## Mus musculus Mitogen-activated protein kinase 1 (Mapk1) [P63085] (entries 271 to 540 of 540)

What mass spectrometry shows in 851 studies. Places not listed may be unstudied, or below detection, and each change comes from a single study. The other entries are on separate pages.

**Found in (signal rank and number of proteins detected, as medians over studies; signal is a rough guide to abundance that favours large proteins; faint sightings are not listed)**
reprogrammed hepatocytes	rank 1100 of 3800 (1 study)
lineage-negative bone marrow cells	rank 1100 of 4000 (1 study)
colon crypt stem cells	rank 720 of 1600 (1 study)
intestinal crypts	rank 1100 of 3800 (2 studies, 1100 to 1200)
RIL-175 cells	rank 800 of 1900 (1 study)
cerebral microvessels	rank 890 of 2300 (1 study)
sublingual gland	rank 1200 of 3900 (1 study)
hepatoma cells	rank 1700 of 8600 (1 study)
cochlea	rank 670 of 1300 (1 study)
blood plasma	rank 920 of 2400 (1 study)
prostate	rank 1100 of 3100 (2 studies, 900 to 1200)
soleus muscle	rank 1300 of 4200 (5 studies, 1100 to 1600)
colon absorptive progenitor cells	rank 790 of 1600 (1 study)
colon secretory progenitor cells	rank 650 of 1100 (1 study)
right ventricle	rank 1300 of 4800 (4 studies, 1200 to 1500)
left ventricle	rank 1400 of 4900 (4 studies, 1300 to 1800)
MIN6 cells	rank 1500 of 5600 (2 studies, 890 to 2100)
lymph node T cells	rank 1600 of 7000 (1 study)
colon enterocytes	rank 760 of 1500 (1 study)
oocytes	rank 890 of 2000 (8 studies, middle half 450 to 1200)
ileum (Mus musculus with Schistosoma mansoni)	rank 650 of 1100 (1 study)
synovial fluid	rank 880 of 2000 (1 study)
saliva	rank 1000 of 2700 (1 study)
colon epithelial cells	rank 1400 of 4700 (5 studies, 690 to 1900)
mini-oocytes	rank 1600 of 6000 (1 study)
heart infarct border zone	rank 1100 of 2900 (1 study)
pancreas	rank 1700 of 7000 (3 studies, 600 to 1700)
full-grown oocytes	rank 1200 of 3200 (2 studies, 760 to 1600)
heart left ventricle	rank 1300 of 4200 (5 studies, 900 to 1900)
heart	rank 1300 of 4000 (28 studies, middle half 1000 to 1700)
N9 microglia	rank 1600 of 6300 (1 study)
tendon	rank 1100 of 3000 (2 studies, 720 to 1500)
brown adipose tissue	rank 1300 of 3800 (10 studies, middle half 1000 to 1700)
osteoclasts	rank 1200 of 3400 (1 study)
reticulocytes	rank 920 of 1900 (1 study)
aortic arch	rank 940 of 1900 (2 studies, 730 to 1100)
KPK cells	rank 1300 of 3700 (1 study)
alveolar type 2 cells	rank 1300 of 3700 (1 study)
E0771 cells	rank 1700 of 6000 (1 study)
cecal submucosal edema	rank 990 of 2100 (1 study)
aortic root	rank 1100 of 2400 (1 study)
activated T cells	rank 1100 of 2300 (1 study)
cardiomyocytes	rank 1700 of 5800 (2 studies, 1600 to 1900)
liver	rank 1600 of 5100 (75 studies, middle half 1400 to 1900)
round spermatids	rank 1800 of 6100 (2 studies, 1600 to 2000)
triceps brachii muscle	rank 1100 of 2000 (1 study)
cerebrospinal fluid	rank 1300 of 2800 (1 study)
EpH4 cells	rank 1000 of 1800 (1 study)
renal proximal tubule cells	rank 1100 of 2000 (1 study)
superior mesenteric artery	rank 1200 of 2400 (1 study)
liver-recruited macrophages	rank 1700 of 4600 (1 study)
colon epithelium (Mus musculus with Citrobacter rodentium)	rank 2000 of 6300 (1 study)
lacrimal gland	rank 980 of 1500 (1 study)
kidney (Mus musculus with Mouse kidney parvovirus)	rank 1300 of 2100 (1 study)
pulmonary artery smooth muscle cells	rank 1400 of 2200 (1 study)
back skin dermis	rank 1300 of 1900 (1 study)
MH22a cells	rank 2400 of 6300 (1 study)
ear dermis	rank 1400 of 2000 (1 study)
KP-1 cells	rank 1900 of 3600 (1 study)
induced regulatory T cells	rank 2100 of 3800 (1 study)
sperm	rank 2300 of 4600 (2 studies, 1800 to 2800)
hepatocytes	rank 2900 of 6600 (3 studies, 2000 to 4400)
hippocampal graft (Homo sapiens with Mus musculus)	rank 4000 of 7600 (1 study)

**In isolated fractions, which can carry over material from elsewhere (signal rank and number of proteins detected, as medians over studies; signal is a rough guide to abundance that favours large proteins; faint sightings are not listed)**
hippocampus, cytosol	rank 120 of 7800 (1 study)
cerebral cortex, cytosol	rank 140 of 8200 (1 study)
hippocampus, soluble fraction	rank 120 of 1500 (1 study)
cerebral cortex, synaptic fraction	rank 130 of 1700 (1 study)
cortical neuron neurites, neurites	rank 240 of 4500 (1 study)
hippocampus, P2 membrane fraction	rank 190 of 2900 (1 study)
hippocampus, plaque penumbra 1	rank 69 of 360 (1 study)
C2C12 cells, cytoplasm	rank 310 of 6900 (1 study)
hippocampus, synaptosomes	rank 250 of 3900 (6 studies, 190 to 540)
brain, synaptoneurosomes	rank 280 of 4300 (1 study)
retina, membranes	rank 280 of 4200 (1 study)
hippocampus, senile plaques	rank 71 of 250 (1 study)
cortical cultures, culture medium (Mus musculus with Human alphaherpesvirus 1)	rank 230 of 2600 (1 study)
cortical neuron soma, soma	rank 360 of 5800 (1 study)
hippocampus, plaque penumbra 2	rank 100 of 440 (1 study)
T-cell blasts, exosomes	rank 270 of 3100 (1 study)
bone marrow, cytoplasm	rank 420 of 7300 (1 study)
cerebral cortex, synaptoneurosomes	rank 370 of 5500 (2 studies, 340 to 390)
cerebral cortex, synaptosomes	rank 410 of 6400 (2 studies, 270 to 560)
Matrigel, extracellular matrix	rank 120 of 460 (1 study)
primary myoblasts, cytoplasm	rank 350 of 3800 (1 study)
brain microvessels, microvascular fragments	rank 550 of 9100 (1 study)
striatum synaptosomes, synaptosomes	rank 290 of 2500 (1 study)
hippocampus, FACS-sorted mossy fiber synaptosomes	rank 310 of 2400 (1 study)
tail tendon, high salt/SDS extract	rank 220 of 1100 (1 study)
bone marrow neutrophils, neutrophil extracellular traps	rank 440 of 4600 (1 study)
brain, membranes	rank 390 of 3700 (4 studies, 130 to 760)
stem cells, chromatin	rank 430 of 4300 (1 study)
astrocytes, culture medium	rank 390 of 3400 (1 study)
cortical cultures, culture medium	rank 340 of 2500 (1 study)
embryonic fibroblasts, cytoplasm	rank 310 of 2000 (1 study)
brain, extracellular vesicles	rank 290 of 1600 (4 studies, 160 to 350)
bone marrow neutrophils, neutrophil extracellular traps (Mus musculus with SFTS virus)	rank 470 of 4200 (1 study)
embryonic stem cells, cytosol	rank 430 of 3300 (1 study)
Renca cells, extracellular vesicles	rank 220 of 840 (1 study)
striatum, synaptosomes	rank 680 of 7800 (1 study)
brain, synaptosomes	rank 330 of 1800 (1 study)
small intestinal epithelial cells, cytosol	rank 560 of 4900 (1 study)
brain, synaptic vesicles	rank 460 of 3100 (1 study)
synaptosomes	rank 400 of 2300 (2 studies, 310 to 480)
pancreatic cancer cells, culture medium	rank 440 of 2800 (1 study)
lung, nuclear extract	rank 730 of 7400 (1 study)
pancreas, soluble fraction	rank 540 of 4000 (1 study)
Melan-A cells, extracellular vesicles	rank 250 of 830 (1 study)
inferior colliculus, synaptosome-enriched P2 fraction	rank 590 of 4700 (1 study)
cortical neurons, axons	rank 290 of 1100 (1 study)
brain endothelial cells, culture medium	rank 400 of 2000 (1 study)
T-cell blasts, T-cell immunological synaptosomes	rank 520 of 3300 (1 study)
mesothelial cells, cytosol	rank 590 of 4200 (1 study)
brain, mitochondria	rank 490 of 2700 (2 studies, 450 to 540)
hepatic stellate cells, cytosol	rank 530 of 3100 (1 study)
brain endothelial cells, extracellular vesicles	rank 680 of 4900 (1 study)
bone marrow, membranes	rank 900 of 8500 (1 study)
cortical neurons, membranes	rank 430 of 1900 (1 study)
small intestinal epithelial cells, membranes	rank 800 of 6400 (1 study)
embryonic fibroblasts, membranes	rank 620 of 3700 (1 study)
cultured cancer cell lines, extracellular vesicles	rank 380 of 1400 (1 study)
tail tendon, soluble fraction	rank 520 of 2600 (1 study)
9091 pancreatic cancer cells, culture medium	rank 550 of 2700 (1 study)
spinal cord, insoluble fraction	rank 680 of 3800 (1 study)
gonadal white adipocytes, culture medium	rank 930 of 6900 (1 study)
heart left ventricle, soluble fraction	rank 840 of 5500 (1 study)
cytotoxic T cells, extracellular vesicles	rank 450 of 1500 (1 study)
brain, myelin	rank 460 of 1600 (1 study)
forebrain, integral membranes	rank 510 of 1900 (1 study)
cancer-associated fibroblasts, culture medium	rank 680 of 3400 (1 study)
brain and spinal cord, myelin	rank 800 of 4400 (1 study)
epiblast stem cells, chromatin	rank 770 of 4000 (1 study)
E0771 LM2 cells, plasma membrane	rank 730 of 3300 (1 study)
striatum, synaptic membranes	rank 660 of 2700 (2 studies, 440 to 880)
skeletal muscle, soluble fraction	rank 710 of 3100 (1 study)
early differentiated embryonic stem cells, chromatin	rank 850 of 4200 (1 study)
embryonic stem cells, nuclear extract	rank 710 of 2700 (1 study)
iKras PDAC cells, OOPS organic phase	rank 730 of 2800 (1 study)
8661 pancreatic cancer cells, culture medium	rank 720 of 2600 (1 study)
embryonic stem cells, chromatin	rank 840 of 3500 (3 studies, 830 to 1200)
frontal cortex, synaptosomes	rank 780 of 3000 (1 study)
GT1-7 cells, light organelle pellet	rank 840 of 3500 (1 study)
SCLC cells, extracellular vesicles	rank 680 of 2300 (1 study)
lung, extracellular vesicles	rank 860 of 3600 (1 study)
intestinal organoids, mitochondria	rank 750 of 2700 (1 study)
GT1-7 cells, mitochondria	rank 870 of 3400 (1 study)
mesothelial cells, membranes	rank 1100 of 6000 (1 study)
brain, nucleus	rank 820 of 3100 (1 study)
cerebellum, synaptic membranes	rank 840 of 3000 (1 study)
MH-S cells, extracellular vesicles	rank 1000 of 4300 (1 study)
dermal microvascular endothelial cells, extracellular vesicles	rank 890 of 3300 (1 study)
hepatic stellate cells, membranes	rank 990 of 3900 (1 study)
embryonic stem cells, nucleus	rank 1200 of 5400 (2 studies, 620 to 1800)
kidney, nuclear extract	rank 1400 of 7200 (1 study)
C2C12 cells, nucleus	rank 1300 of 5800 (1 study)
brown adipose tissue, mitochondria	rank 1200 of 4300 (1 study)
pluripotent stem cells, chromatin	rank 1500 of 5600 (1 study)
liver, cytoplasm	rank 1600 of 6600 (1 study)
liver, nuclear extract	rank 1900 of 6500 (1 study)

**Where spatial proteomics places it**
cytoplasm	liver

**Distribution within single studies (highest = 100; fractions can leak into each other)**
brain 100, liver 29, kidney 25
thymus 100, spleen 76, lung 43, kidney 11
microglia 100, cultured microglia 91, BV-2 cells 24
brain 100, kidney 28, liver 26
brain 100, bone marrow 43, spleen 39, small intestine 32, down to heart 9
sciatic nerve 100, dorsal spinal cord 83, dorsal root ganglion 60, paw skin 31
fractions of neural stem cells: cytosol 100, whole 55, nucleus 19
hippocampus 100, septum 86, olfactory bulb 77, striatum 76, down to cerebellum 40
fractions of 4T1 cells: large extracellular vesicles 100, 2800 g pellet 72, small extracellular vesicles 69, blebbisomes 69, down to motile vesicles 31

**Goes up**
high-fat diet vs regular chow diet, 6 months — aorta of Ldlr-deficient mice — 2.1x (n=4)
unilateral ureteral obstruction vs sham operation — kidney of adult mice — 2.4x (n=5)
hepatocyte-specific Atg7 knockout vs control — cytoplasmic fraction of livers from 3-month-old C57BL/6 mice — 1.6x
round spermatids vs late diplotene spermatocytes — sorted male germ cells from mouse testis — 1.7x (n=3)

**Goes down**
TLR9 ligand added vs none, in wild-type B cells stimulated with anti-IgM and anti-CD40 — splenic CD23+ B cells from mice, purified and stimulated in vitro — 1.3x (n=4)
anti-CD40 + IL-4 (40 h) vs naive — B cells purified from lymph nodes of adult C57BL/6 mice — 1.8x (n=3)
anti-IgM + anti-CD40 (40 h) vs naive — B cells purified from lymph nodes of adult C57BL/6 mice — 1.7x (n=3)
anti-IgM + IL-4 (40 h) vs naive — B cells purified from lymph nodes of adult C57BL/6 mice — 1.6x (n=3)
neonatal vs normal-hearing adult — cochleae of male BALB/c mice vs cochleae of adult male BALB/c mice — 3.9x (n=3)
wild-type C. rodentium-attached cells (6 dpi) vs uninfected — EpCAM+ colonic epithelial cells sorted from distal colon of C57BL/6 mice — 1.8x (n=3)
CRM12 C. rodentium-attached cells (6 dpi) vs uninfected — EpCAM+ colonic epithelial cells sorted from distal colon of C57BL/6 mice — 1.8x (n=3)
CYLD-deficient vs wild-type, day 3 of reprogramming — mouse embryonic fibroblasts and early iPSC colonies during reprogramming with Yamanaka factors — 1.7x (n=3)
CYLD-deficient vs wild-type, day 4 of reprogramming — mouse embryonic fibroblasts and early iPSC colonies during reprogramming with Yamanaka factors — 1.9x (n=3)
Dmxl1 and Dmxl2 double knockout vs control sgRNA — conditioned Opti-MEM medium (secretome) of doxycycline-induced Cas9 mouse embryonic fibroblasts — 1.9x (n=5)
ERK inhibitor (24 h) vs DMSO — primary myoblasts isolated from mouse gastrocnemius muscle and expanded in culture — 2.4x (n=3)
early diplotene vs late pachytene spermatocytes — sorted male germ cells from mouse testis — 1.5x (n=3)

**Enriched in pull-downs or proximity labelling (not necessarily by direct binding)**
anti-EZH2 pull-down vs IgG control — immunoprecipitates from the cytoplasmic fraction of mouse B16 melanoma cells — quantified only in EZH2 IP (n=3)
anti-gephyrin antibody 3B11 pull-down vs control IgG pull-down — pull-downs with anti-gephyrin or control binders from cortex and hippocampus lysates of adult C57BL/6J mice vs pull-downs with control IgG from cortex and hippocampus lysates of adult C57BL/6J mice — quantified only in 3B11 antibody (n=3, technical repeats)
wild-type bait pull-down vs control pull-down — affinity pull-downs from cultured mouse cells — 2.4x (n=3)
Advillin-Cre TurboID vs Cre-negative control, both given biotin water — streptavidin pull-downs from L3-L5 dorsal root ganglia of adult mice fed biotin water — quantified only in TurboID neurons (n=8)
APEX2 labeling vs APEX2-negative control — streptavidin pull-downs from medial forebrain bundle of adult mice with APEX2 expressed in dopaminergic neurons — 4.4x (n=4)
TMEM192-3xHA anti-HA LysoIP vs untagged background, cells without human APOE — anti-HA lysosome immunoprecipitates from mouse Neuro-2a neuroblastoma cells — 8.8x (n=3)
wild-type Cplx4 peptide pull-down vs SNARE-binding-deficient mutant Cplx4 peptide pull-down — Cplx4 peptide affinity purifications from detergent extracts of adult mouse retina — 2.3x (n=6, technical repeats)
APEX2 labeling vs APEX2-negative control — streptavidin pull-downs from striatum of adult mice with APEX2 expressed in dopaminergic neurons — 10x (n=4)
APEX2 labeling vs APEX2-negative control — streptavidin pull-downs from ventral midbrain of adult mice with APEX2 expressed in dopaminergic neurons — 9.6x (n=4)

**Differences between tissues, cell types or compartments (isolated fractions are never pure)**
MoVes vs small EVs — extracellular vesicles from mouse 4T1 breast cancer cells — 1.9x lower (n=3)
MoVes vs large EVs — extracellular vesicles from mouse 4T1 breast cancer cells — 3.6x lower (n=3)
pericentric heterochromatin vs whole nuclei, brain — Mus musculus brain — quantified only in brain nuclei (n=3)
brain capillary fraction vs whole brain lysate — Mus musculus — 7.1x lower (n=4)
isolated brain endothelial cells vs full brain tissue — Mus musculus — 2.7x lower (n=4)
cerebellum vs frontal cortex — Mus musculus — 1.8x lower (n=8)
GFP-positive interneurons vs GFP-negative cells, both from sham mice — Mus musculus — 1.7x lower (n=6)
kidney vs brain — Mus musculus — 4x lower (n=2)
kidney vs brain — Mus musculus — 3.6x lower (n=2)
kidney vs liver, ZT4 — Mus musculus nuclear extract — 1.6x higher (n=3)
kidney vs liver, ZT7 — Mus musculus nuclear extract — 1.5x higher (n=3)
kidney vs liver, ZT10 — Mus musculus nuclear extract — 1.7x higher (n=3)
liver vs brain — Mus musculus — 3.4x lower (n=2)
liver vs brain — Mus musculus — 4x lower (n=2)
lung vs kidney — Mus musculus — 3.3x higher (n=3)
lung vs liver, ZT7 — Mus musculus nuclear extract — 3.9x higher (n=3)
lung vs liver, ZT10 — Mus musculus nuclear extract — 2.1x higher (n=3)
nucleus vs whole cell input — mouse neural stem cells — 2.8x lower (n=4)
nucleus vs cytosol — mouse neural stem cells — 5.2x lower (n=4)
pDC vs cDC1 — Mus musculus — 1.6x higher (n=4)
exosomes vs parental cell lysate — Mus musculus T-cell blasts — 2.6x higher (n=3)

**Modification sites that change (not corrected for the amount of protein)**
T179 phosphorylation (P63085): TNF vs untreated, both insulin-stimulated — mouse 3T3-L1 adipocytes differentiated in culture — 3.7x lower (n=4)
T179 phosphorylation (P63085): antimycin A vs untreated, both insulin-stimulated — mouse 3T3-L1 adipocytes differentiated in culture — 2.7x lower (n=4)
T179 phosphorylation (P63085): pilocarpine-induced status epilepticus vs mock treatment, both 4 h after, diazepam given to both — hippocampus of adult male C57BL/6N mice — 1.4x higher (n=4)
T183 phosphorylation (P63085): BCNU and auranofin (2 h) vs untreated, both without insulin — 3T3-L1 adipocytes differentiated in culture from fibroblasts — 3.9x higher (n=4)
T183 phosphorylation (P63085): BCNU and auranofin (2 h) vs untreated, both stimulated with insulin — 3T3-L1 adipocytes differentiated in culture from fibroblasts — 4.2x higher (n=4)
T183 phosphorylation (P63085): insulin stimulation vs no insulin, both untreated — 3T3-L1 adipocytes differentiated in culture from fibroblasts — 16x higher (n=4)
T183 phosphorylation (P63085): insulin (100 nM, 10 min) vs no insulin, in control cells — mouse 3T3-L1 adipocytes differentiated in culture — 38x higher (n=6)
T183 phosphorylation (P63085): insulin (100 nM, 10 min) vs no insulin, in dexamethasone-treated cells — mouse 3T3-L1 adipocytes differentiated in culture — quantified only in dex insulin (n=4)
T183 phosphorylation (P63085): chronic insulin vs untreated, both insulin-stimulated — mouse 3T3-L1 adipocytes differentiated in culture — 7.2x lower (n=4)
T183 phosphorylation (P63085): TNF vs untreated, both insulin-stimulated — mouse 3T3-L1 adipocytes differentiated in culture — 1.9x lower (n=4)
T183 phosphorylation (P63085): antimycin A vs untreated, both insulin-stimulated — mouse 3T3-L1 adipocytes differentiated in culture — 1.7x lower (n=4)
T183 phosphorylation (UID136127): 0.1 Gy X-rays vs unirradiated, 0.5 h after irradiation — mouse IB10 embryonic stem cells — 5x lower (n=6)
T183 phosphorylation (UID136127): 1 Gy X-rays vs unirradiated, 0.5 h after irradiation — mouse IB10 embryonic stem cells — 4x lower (n=6)
T183 phosphorylation (P63085): high KCl (56 mM, 5 min) vs low KCl (5.6 mM, 5 min) — cultured hippocampal neurons from mouse embryos (DIV21) — 1.6x higher (n=4)
T183 phosphorylation (P63085): pilocarpine-induced status epilepticus vs mock treatment, both 4 h after, diazepam given to both — hippocampus of adult male C57BL/6N mice — 1.4x higher (n=4)
T183 phosphorylation (P63085): pilocarpine-induced status epilepticus vs mock treatment, both 24 h after, diazepam given to both — hippocampus of adult male C57BL/6N mice — 1.3x higher (n=4)
T183 phosphorylation (P63085): pilocarpine-induced status epilepticus vs mock treatment, 4 h, both given diazepam — hippocampus of adult male C57BL/6N mice — 2.7x higher (n=4)
T183 phosphorylation (P63085): 450 mOsm/l medium vs 350 mOsm/l control, both at 37 °C — quiescent primary lung fibroblasts from mice, grown to confluence in culture — 1.4x lower (n=2)
T183 phosphorylation (P63085): 32 °C vs 37 °C, both in 350 mOsm/l medium — quiescent primary lung fibroblasts from mice, grown to confluence in culture — 1.6x lower (n=2)
T183 phosphorylation (P63085): BVD-523 vs no inhibitor, wild-type Erk1, day 3 — mouse NIH3T3 cell clones stably expressing human Erk1 — 9.7x higher (n=3)
T183 and/or Y185 phosphorylation (P63085): JAK2 V617F vs wild-type JAK2, both untreated — mouse Ba/F3 pro-B cells expressing JAK2 — 1.6x higher (n=4)
T183 and/or Y185 phosphorylation (P63085): EPO vs untreated, wild-type JAK2 — mouse Ba/F3 pro-B cells expressing JAK2 — 5.4x higher (n=4)
T183 and/or Y185 phosphorylation (P63085): MEK inhibitor vs DMSO — mouse Ba/F3 pro-B cells expressing JAK2 V617F — quantified only in DMSO (n=4)
T185 phosphorylation (P28482): 4OHT induction of cRAF-ErT2 (2 h) vs non-induced, both with DMSO — Erk1-knockout, Erk2-null mouse embryonic stem cells expressing analogue-sensitive Erk2 Q103A and inducible cRAF-ErT2 — 6.9x higher (n=3)
T185 phosphorylation (P28482): 1-NM-PP1 vs DMSO pretreatment, both with 4OHT induction — Erk1-knockout, Erk2-null mouse embryonic stem cells expressing analogue-sensitive Erk2 Q103A and inducible cRAF-ErT2 — 3.9x lower (n=3)
T188 phosphorylation (P63085): insulin (100 nM, 10 min) vs no insulin, in control cells — mouse 3T3-L1 adipocytes differentiated in culture — 38x higher (n=6)
T188 phosphorylation (P63085): insulin (100 nM, 10 min) vs no insulin, in dexamethasone-treated cells — mouse 3T3-L1 adipocytes differentiated in culture — quantified only in dex insulin (n=4)
T188 phosphorylation (P63085): chronic insulin vs untreated, both insulin-stimulated — mouse 3T3-L1 adipocytes differentiated in culture — 7.1x lower (n=4)
T188 phosphorylation (P63085): TNF vs untreated, both insulin-stimulated — mouse 3T3-L1 adipocytes differentiated in culture — 1.9x lower (n=4)
T188 phosphorylation (P63085): antimycin A vs untreated, both insulin-stimulated — mouse 3T3-L1 adipocytes differentiated in culture — 1.7x lower (n=4)
Y185 phosphorylation (P63085): BCNU and auranofin (2 h) vs untreated, both without insulin — 3T3-L1 adipocytes differentiated in culture from fibroblasts — 3.8x higher (n=4)
Y185 phosphorylation (P63085): BCNU and auranofin (2 h) vs untreated, both stimulated with insulin — 3T3-L1 adipocytes differentiated in culture from fibroblasts — 3.3x higher (n=4)
Y185 phosphorylation (P63085): insulin stimulation vs no insulin, both untreated — 3T3-L1 adipocytes differentiated in culture from fibroblasts — 13x higher (n=4)
Y185 phosphorylation (P63085): insulin (100 nM, 10 min) vs no insulin, in control cells — mouse 3T3-L1 adipocytes differentiated in culture — 25x higher (n=6)
Y185 phosphorylation (P63085): insulin (100 nM, 10 min) vs no insulin, in chronic insulin-treated cells — mouse 3T3-L1 adipocytes differentiated in culture — 7.9x higher (n=4)
Y185 phosphorylation (P63085): insulin (100 nM, 10 min) vs no insulin, in dexamethasone-treated cells — mouse 3T3-L1 adipocytes differentiated in culture — 36x higher (n=4)
Y185 phosphorylation (P63085): insulin (100 nM, 10 min) vs no insulin, in TNF-treated cells — mouse 3T3-L1 adipocytes differentiated in culture — 15x higher (n=4); this study has 7 more such comparisons
Y185 phosphorylation (P63085): quizartinib (24 h) vs untreated — mouse Ba/F3 cells expressing FLT3-ITD with the insertion in the juxtamembrane domain — 3.7x lower (n=4)
Y185 phosphorylation (P63085): P301S (PS19) tauopathy model vs wild type — brain (anterior left hemisphere) of mice — 2.2x higher (n=4)
Y185 phosphorylation (P63085): N4 peptide-MHC-I tetramer (30 s) vs unstimulated — short-term expanded OT-I CD8+ T cells from mouse lymph nodes and spleens, cultured with anti-CD3/anti-CD28 and IL-2 — 19x higher (n=3)
Y185 phosphorylation (P63085): N4 peptide-MHC-I tetramer (120 s) vs unstimulated — short-term expanded OT-I CD8+ T cells from mouse lymph nodes and spleens, cultured with anti-CD3/anti-CD28 and IL-2 — 55x higher (n=3)
Y185 phosphorylation (P63085): N4 peptide-MHC-I tetramer (300 s) vs unstimulated — short-term expanded OT-I CD8+ T cells from mouse lymph nodes and spleens, cultured with anti-CD3/anti-CD28 and IL-2 — 47x higher (n=3)
Y185 phosphorylation (P63085): N4 peptide-MHC-I tetramer (600 s) vs unstimulated — short-term expanded OT-I CD8+ T cells from mouse lymph nodes and spleens, cultured with anti-CD3/anti-CD28 and IL-2 — 25x higher (n=3)
Y185 phosphorylation (P63085): HBSS starvation (1 h) vs fed DMEM, in ULK1-re-expressing cells — ULK1/ULK2 double knockout mouse embryonic fibroblasts — 7.2x lower (n=5)
Y185 phosphorylation (UID141078): 0.1 Gy X-rays vs unirradiated, 0.5 h after irradiation — mouse IB10 embryonic stem cells — 5x lower (n=6)
Y185 phosphorylation (UID141078): 1 Gy X-rays vs unirradiated, 0.5 h after irradiation — mouse IB10 embryonic stem cells — 4x lower (n=6)
Y185 phosphorylation (P63085): high KCl (56 mM, 5 min) vs low KCl (5.6 mM, 5 min) — cultured hippocampal neurons from mouse embryos (DIV21) — 1.4x higher (n=4)
Y185 phosphorylation (P63085): pilocarpine-induced status epilepticus vs mock treatment, both 4 h after, diazepam given to both — hippocampus of adult male C57BL/6N mice — 1.4x higher (n=4)
Y185 phosphorylation (P63085): pilocarpine-induced status epilepticus vs mock treatment, 4 h, both given diazepam — hippocampus of adult male C57BL/6N mice — 1.8x higher (n=4)
Y185 phosphorylation (P63085): 450 mOsm/l medium vs 350 mOsm/l control, both at 37 °C — quiescent primary lung fibroblasts from mice, grown to confluence in culture — 1.3x lower (n=2)
Y185 phosphorylation (P63085): 32 °C vs 37 °C, both in 350 mOsm/l medium — quiescent primary lung fibroblasts from mice, grown to confluence in culture — 2x lower (n=2)
Y185 phosphorylation (P63085): BVD-523 vs no inhibitor, wild-type Erk1, day 3 — mouse NIH3T3 cell clones stably expressing human Erk1 — 11x higher (n=3)
Y185 phosphorylation (P63085): BVD-523 vs no inhibitor, Erk1 R84S, day 3 — mouse NIH3T3 cell clones stably expressing human Erk1 — 10x higher (n=3)
Y185 phosphotyrosine (P63085): Fgfr2 lacking exon 18 vs full-length Fgfr2 — mouse NMuMG mammary epithelial cells stably expressing the indicated construct — 5.1x lower (n=3)
Y187 phosphorylation (P28482): 4OHT induction of cRAF-ErT2 (2 h) vs non-induced, both with DMSO — Erk1-knockout, Erk2-null mouse embryonic stem cells expressing analogue-sensitive Erk2 Q103A and inducible cRAF-ErT2 — 6.3x higher (n=3)
Y187 phosphorylation (P28482): 1-NM-PP1 vs DMSO pretreatment, both with 4OHT induction — Erk1-knockout, Erk2-null mouse embryonic stem cells expressing analogue-sensitive Erk2 Q103A and inducible cRAF-ErT2 — 3.7x lower (n=3)